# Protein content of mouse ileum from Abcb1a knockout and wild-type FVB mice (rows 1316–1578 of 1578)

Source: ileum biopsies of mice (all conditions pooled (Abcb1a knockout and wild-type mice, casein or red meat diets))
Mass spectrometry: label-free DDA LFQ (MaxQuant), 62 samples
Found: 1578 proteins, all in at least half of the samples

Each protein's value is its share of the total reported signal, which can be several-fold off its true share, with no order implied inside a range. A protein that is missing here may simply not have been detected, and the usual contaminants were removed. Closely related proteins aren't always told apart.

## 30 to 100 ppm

| Gene name | Protein |
| --- | --- |
| Ap2m1 | AP-2 complex subunit mu |
| Cdk5rap3 | CDK5 regulatory subunit-associated protein 3 |
| Eea1 | Early endosome antigen 1 |
| Eloc | Elongin-C |
| Gfus | GDP-L-fucose synthase |
| Itgav | Integrin alpha-V |
| Mcu | Calcium uniporter protein, mitochondrial |
| Pcbp2/Pcbp3 | Poly(rC)-binding protein 2 |
| Prkg1 | cGMP-dependent protein kinase 1 |
| Slc25a1 | Tricarboxylate transport protein, mitochondrial |
| Tpk1 | Thiamine pyrophosphokinase 1 |
| Ufd1 | Ubiquitin recognition factor in ER-associated degradation protein 1 |

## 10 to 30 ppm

| Gene name | Protein name |
| --- | --- |
| Aacs | Acetoacetyl-CoA synthetase |
| Abce1 | ATP-binding cassette sub-family E member 1 |
| Abcf1 | ATP-binding cassette sub-family F member 1 |
| Abhd11 | sn-1-specific diacylglycerol lipase ABHD11 |
| Abhd6 | Monoacylglycerol lipase ABHD6 |
| Acad10 | Acyl-CoA dehydrogenase family member 10 |
| Acbd3 | Golgi resident protein GCP60 |
| Acot11 | Acyl-coenzyme A thioesterase 11 |
| Acss2 | Acetyl-coenzyme A synthetase, cytoplasmic |
| Acyp1 | Acylphosphatase-1 |
| Adgre5 | Adhesion G protein-coupled receptor E5 |
| Agpat2 | 1-acyl-sn-glycerol-3-phosphate acyltransferase beta |
| Ahcyl1 | S-adenosylhomocysteine hydrolase-like protein 1 |
| Akr1b7 | Aldo-keto reductase family 1 member B7 |
| Ank3 | Ankyrin-3 |
| Ano10 | Anoctamin-10 |
| Ap1g1 | AP-1 complex subunit gamma-1 |
| Ap2a1 | AP-2 complex subunit alpha-1 |
| Ap3m1 | AP-3 complex subunit mu-1 |
| Arf6 | ADP-ribosylation factor 6 |
| Armc10 | Armadillo repeat-containing protein 10 |
| Arpc4 | Actin-related protein 2/3 complex subunit 4 |
| Atl3 | Atlastin-3 |
| Atp13a1 | Endoplasmic reticulum transmembrane helix translocase |
| Atp5mf | ATP synthase F(0) complex subunit f, mitochondrial |
| Atp6v0a2 | V-type proton ATPase 116 kDa subunit a 2 |
| Bag2 | BAG family molecular chaperone regulator 2 |
| Bax | Apoptosis regulator BAX |
| Cab39 | Calcium-binding protein 39 |
| Cad | Multifunctional protein CAD |
| Capg | Macrophage-capping protein |
| Caprin1 | Caprin-1 |
| Carmil1 | F-actin-uncapping protein LRRC16A |
| Cars1 | Cysteine--tRNA ligase, cytoplasmic |
| Casp6 | Caspase-6 |
| Ces1b | Carboxylic ester hydrolase |
| Cfl2 | Cofilin-2 |
| Cgn | Cingulin |
| Ckap5 | Cytoskeleton-associated protein 5 |
| Clint1 | Clathrin interactor 1 |
| Cnn3 | Calponin-3 |
| Commd3 | COMM domain-containing protein 3 |
| Cops2 | COP9 signalosome complex subunit 2 |
| Cops4 | COP9 signalosome complex subunit 4 |
| Cpne1 | Copine-1 |
| Cpped1 | Serine/threonine-protein phosphatase CPPED1 |
| Cpsf3 | Cleavage and polyadenylation specificity factor subunit 3 |
| Ctss | Cathepsin S |
| Cul5 | Cullin-5 |
| Dag1 | Dystroglycan 1 |
| Dbt | Lipoamide acyltransferase component of branched-chain alpha-keto acid dehydrogenase complex, mitochondrial |
| Dhrs7b | Dehydrogenase/reductase SDR family member 7B |
| Dkc1 | H/ACA ribonucleoprotein complex subunit DKC1 |
| Dnmt1 | DNA (cytosine-5)-methyltransferase 1 |
| Dtx3l | E3 ubiquitin-protein ligase DTX3L |
| Dynlt1 | Dynein light chain Tctex-type 1 |
| Dysf | Dysferlin |
| Ece1 | Endothelin-converting enzyme 1 |
| Eci2 | Enoyl-CoA delta isomerase 2 |
| Egfr | Epidermal growth factor receptor |
| Eif2b3 | Translation initiation factor eIF2B subunit gamma |
| Eml2 | Echinoderm microtubule-associated protein-like 2 |
| Eps8l2 | Epidermal growth factor receptor kinase substrate 8-like protein 2 |
| Ergic1 | Endoplasmic reticulum-Golgi intermediate compartment protein 1 |
| Ermp1 | Endoplasmic reticulum metallopeptidase 1 |
| Esyt2 | Extended synaptotagmin-2 |
| Fahd1 | Oxaloacetate tautomerase FAHD1, mitochondrial |
| FAM120A | Constitutive coactivator of PPAR-gamma-like protein 1 |
| Fbln1 | Fibulin-1 |
| Flot2 | Flotillin-2 |
| Fmo2 | Dimethylaniline monooxygenase [N-oxide-forming] 2 |
| Fundc2 | FUN14 domain-containing protein 2 |
| Gapvd1 | GTPase-activating protein and VPS9 domain-containing protein 1 |
| Gba1 | Lysosomal acid glucosylceramidase |
| Gbp7 | Guanylate-binding protein 7 |
| Gcn1 | Stalled ribosome sensor GCN1 |
| Gfm1 | Elongation factor G, mitochondrial |
| Gk | Glycerol kinase |
| Glyr1 | Cytokine-like nuclear factor N-PAC |
| Golm1 | Golgi membrane protein 1 |
| Gpx2 | Glutathione peroxidase 2 |
| Gsdme | Gasdermin-E |
| Gspt1/Gspt2 | Eukaryotic peptide chain release factor GTP-binding subunit ERF3A |
| Gstt3 | Glutathione S-transferase theta-3 |
| Gtpbp4 | GTP-binding protein 4 |
| Hddc3 | Guanosine-3',5'-bis(diphosphate) 3'-pyrophosphohydrolase MESH1 |
| Heph | Hephaestin |
| Hibch | 3-hydroxyisobutyryl-CoA hydrolase, mitochondrial |
| Hspb6 | Heat shock protein beta-6 |
| Ighm | Immunoglobulin heavy constant mu |
| Inpp5d | Phosphatidylinositol 3,4,5-trisphosphate 5-phosphatase 1 |
| Ipo9 | Importin-9 |
| Itch | E3 ubiquitin-protein ligase Itchy |
| Itih4 | Inter alpha-trypsin inhibitor, heavy chain 4 |
| Jup | Junction plakoglobin |
| Kank2 | KN motif and ankyrin repeat domain-containing protein 2 |
| Khdrbs1 | KH domain-containing, RNA-binding, signal transduction-associated protein 1 |
| Kmt2b | Histone-lysine N-methyltransferase 2B |
| Lap3 | Cytosol aminopeptidase |
| Lgals3 | Galectin-3 |
| Lig1 | DNA ligase 1 |
| Lima1 | LIM domain and actin-binding protein 1 |
| Lrba | Lipopolysaccharide-responsive and beige-like anchor protein |
| Lsm8 | U6 snRNA-associated Sm-like protein LSm8 |
| Man2a1 | Alpha-mannosidase 2 |
| Mapk13 | Mitogen-activated protein kinase 13 |
| Mapk14 | Mitogen-activated protein kinase 14 |
| Mccc1 | Methylcrotonoyl-CoA carboxylase subunit alpha, mitochondrial |
| Mcm7 | DNA replication licensing factor MCM7 |
| Mgst3 | Glutathione S-transferase 3, mitochondrial |
| Micu2 | Calcium uptake protein 2, mitochondrial |
| Mpp1 | 55 kDa erythrocyte membrane protein |
| Mpst | 3-mercaptopyruvate sulfurtransferase |
| Mrpl13 | Large ribosomal subunit protein uL13m |
| Mrpl37 | Large ribosomal subunit protein mL37 |
| Mrps27 | Small ribosomal subunit protein mS27 |
| Mta2 | Metastasis-associated protein MTA2 |
| Mtco2 | Cytochrome c oxidase subunit 2 |
| Mtnd4 | NADH-ubiquinone oxidoreductase chain 4 |
| Mtrex | Exosome RNA helicase MTR4 |
| Myadm | Myeloid-associated differentiation marker |
| Mycbp | c-Myc-binding protein |
| Myo15b | Myosin XVB |
| Myo18a | Unconventional myosin-XVIIIa |
| Myo1b | Unconventional myosin-Ib |
| Myo1g | Unconventional myosin-Ig |
| Naaa | N-acylethanolamine-hydrolyzing acid amidase |
| Naaladl1 | Aminopeptidase NAALADL1 |
| Nasp | Nuclear autoantigenic sperm protein |
| Nceh1 | Neutral cholesterol ester hydrolase 1 |
| Nckap1 | Nck-associated protein 1 |
| Nfia/Nfic | Nuclear factor 1 A-type |
| Nrdc | Nardilysin |
| Nudt16 | U8 snoRNA-decapping enzyme |
| Nup107 | Nuclear pore complex protein Nup107 |
| Nup205 | Nucleoporin 205 |
| Nup210 | Nuclear pore membrane glycoprotein 210 |
| Ogt | UDP-N-acetylglucosamine--peptide N-acetylglucosaminyltransferase 110 kDa subunit |
| Orm1/Orm3 | Alpha-1-acid glycoprotein 1 |
| Pabpc4 | Polyadenylate-binding protein |
| Papola | Poly(A) polymerase alpha |
| Pcsk1n | ProSAAS |
| Pdap1 | 28 kDa heat- and acid-stable phosphoprotein |
| Pdcd4 | Programmed cell death protein 4 |
| Pds5b | Sister chromatid cohesion protein PDS5 homolog B |
| Picalm | Phosphatidylinositol-binding clathrin assembly protein |
| Pip4k2a | Phosphatidylinositol 5-phosphate 4-kinase type-2 alpha |
| Plbd1 | Phospholipase B-like 1 |
| Plin1 | Perilipin-1 |
| Polr2b | DNA-directed RNA polymerase II subunit RPB2 |
| Ppid | Peptidyl-prolyl cis-trans isomerase D |
| Ppp1r12c | Protein phosphatase 1 regulatory subunit 12C |
| Ppp2r2a | Serine/threonine-protein phosphatase 2A 55 kDa regulatory subunit B alpha isoform |
| Ppp2r5e | Serine/threonine-protein phosphatase 2A 56 kDa regulatory subunit epsilon isoform |
| Prkcb/Prkca | Protein kinase C beta type |
| Prpf31 | U4/U6 small nuclear ribonucleoprotein Prp31 |
| Prpf6 | Pre-mRNA-processing factor 6 |
| Psip1 | PC4 and SFRS1-interacting protein |
| Psma6 | Proteasome subunit alpha type-6 |
| Psmb1 | Proteasome subunit beta type-1 |
| Psmb2 | Proteasome subunit beta type-2 |
| Psmd4 | 26S proteasome non-ATPase regulatory subunit 4 |
| Pspc1 | Paraspeckle component 1 |
| Ptp4a2/Ptp4a1 | Protein tyrosine phosphatase type IVA 2 |
| Ptpn11 | Tyrosine-protein phosphatase non-receptor type 11 |
| Pygm | Glycogen phosphorylase, muscle form |
| Raver1 | Ribonucleoprotein PTB-binding 1 |
| Rdx | Radixin |
| Rfk | Riboflavin kinase |
| Ripk3 | Receptor-interacting serine/threonine-protein kinase 3 |
| Rmdn3 | Regulator of microtubule dynamics protein 3 |
| Rnf213 | E3 ubiquitin-protein ligase RNF213 |
| Rock2 | Rho-associated protein kinase 2 |
| Rpa3 | Replication protein A 14 kDa subunit |
| Rpl14 | Large ribosomal subunit protein eL14 |
| Rpl27 | Large ribosomal subunit protein eL27 |
| Rrm1 | Ribonucleoside-diphosphate reductase large subunit |
| S100a1 | Protein S100-A1 |
| Sarnp | SAP domain-containing ribonucleoprotein |
| Scfd1 | Sec1 family domain-containing protein 1 |
| Scgn | Secretagogin |
| Scly | Selenocysteine lyase |
| Scrn2 | Secernin-2 |
| Sdc4 | Syndecan-4 |
| Sec23ip | SEC23-interacting protein |
| Sec61a2/Sec61a1 | Protein transport protein Sec61 subunit alpha isoform 2 |
| Sec63 | Translocation protein SEC63 homolog |
| Septin8 | Septin-8 |
| Serpinb6 | Serpin B6 |
| Sf1 | Splicing factor 1 |
| Sfxn1 | Sideroflexin-1 |
| Sgcd | Delta-sarcoglycan |
| Sgce | Epsilon-sarcoglycan |
| Sgta | Small glutamine-rich tetratricopeptide repeat-containing protein alpha |
| Skic8 | Superkiller complex protein 8 |
| Slc25a13 | Electrogenic aspartate/glutamate antiporter SLC25A13, mitochondrial |
| Slc39a7 | Zinc transporter SLC39A7 |
| Smad2/Smad3/Smad9 | Mothers against decapentaplegic homolog 2 |
| Smarce1 | SWI/SNF-related matrix-associated actin-dependent regulator of chromatin subfamily E member 1 |
| Smim7 | Small integral membrane protein 7 |
| Smndc1 | Survival of motor neuron-related-splicing factor 30 |
| Smpd4 | Sphingomyelin phosphodiesterase 4 |
| Snrpb2 | U2 small nuclear ribonucleoprotein B'' |
| Snx2 | Sorting nexin-2 |
| Snx6 | Sorting nexin-6 |
| Sptlc1 | Serine palmitoyltransferase 1 |
| Srp68 | Signal recognition particle subunit SRP68 |
| Ssbp1 | Single-stranded DNA-binding protein, mitochondrial |
| Stoml2 | Stomatin-like protein 2, mitochondrial |
| Suclg1 | Succinate--CoA ligase [ADP/GDP-forming] subunit alpha, mitochondrial |
| Sun2 | SUN domain-containing protein 2 |
| Syk | Tyrosine-protein kinase SYK |
| Tbcd | Tubulin-specific chaperone D |
| Tcerg1 | Transcription elongation regulator 1 |
| Tgfb1i1 | Transforming growth factor beta-1-induced transcript 1 protein |
| Tgtp1 | T-cell-specific guanine nucleotide triphosphate-binding protein 1 |
| Thoc2 | THO complex subunit 2 |
| Thrap3 | Thyroid hormone receptor-associated protein 3 |
| Timm50 | Mitochondrial import inner membrane translocase subunit TIM50 |
| Tln2 | Talin-2 |
| Tmbim6 | Bax inhibitor 1 |
| Tmem165 | Putative divalent cation/proton antiporter TMEM165 |
| Tomm40 | Mitochondrial import receptor subunit TOM40 homolog |
| Top2a | DNA topoisomerase 2-alpha |
| Trim25 | E3 ubiquitin/ISG15 ligase TRIM25 |
| Txn2 | Thioredoxin, mitochondrial |
| Txnrd1 | Thioredoxin reductase 1, cytoplasmic |
| Uap1 | UDP-N-acetylhexosamine pyrophosphorylase |
| Ufl1 | E3 UFM1-protein ligase 1 |
| Usp39 | Ubiquitin carboxyl-terminal hydrolase 39 |
| Usp4 | Ubiquitin carboxyl-terminal hydrolase 4 |
| Usp7 | Ubiquitin carboxyl-terminal hydrolase 7 |
| Vapa | Vesicle-associated membrane protein-associated protein A |
| Vapb | Vesicle-associated membrane protein-associated protein B |
| Vbp1 | Prefoldin subunit 3 |
| Vrk1 | Serine/threonine-protein kinase VRK1 |

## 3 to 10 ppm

| Symbol | Description |
| --- | --- |
| Acot2 | Acyl-coenzyme A thioesterase 2, mitochondrial |
| Brox | BRO1 domain-containing protein BROX |
| Bud31 | Protein BUD31 homolog |
| Cnnm4 | Metal transporter CNNM4 |
| Col15a1 | Collagen alpha-1(XV) chain |
| Fryl | FRY like transcription coactivator |
| Gucy1a1 | Guanylate cyclase soluble subunit alpha-1 |
| Hs1bp3 | HCLS1-binding protein 3 |
| Mrpl49 | Large ribosomal subunit protein mL49 |
| Mta1 | Metastasis-associated protein MTA1 |
| Ppic | Peptidyl-prolyl cis-trans isomerase C |
| Rab8a | Ras-related protein Rab-8A |
| Selenom | Selenoprotein M |
| Tmem176b | Transmembrane protein 176B |

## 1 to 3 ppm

| Symbol | Description |
| --- | --- |
| Pla2g4c | Cytosolic phospholipase A2 gamma |